# Danio rerio Mitochondrial Rho GTPase 2 (rhot2)

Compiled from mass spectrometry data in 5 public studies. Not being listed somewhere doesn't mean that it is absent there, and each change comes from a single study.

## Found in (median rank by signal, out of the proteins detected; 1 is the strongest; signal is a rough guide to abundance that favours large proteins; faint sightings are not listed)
* sperm | no. 1000 of 4700 (1 study)
* retina | no. 600 of 1300 (1 study)
* ventricle | no. 2000 of 5000 (1 study)
* atrium | no. 2300 of 5300 (1 study)
* liver | no. 2700 of 5200 (1 study)
* larval trunk | no. 3300 of 5700 (1 study)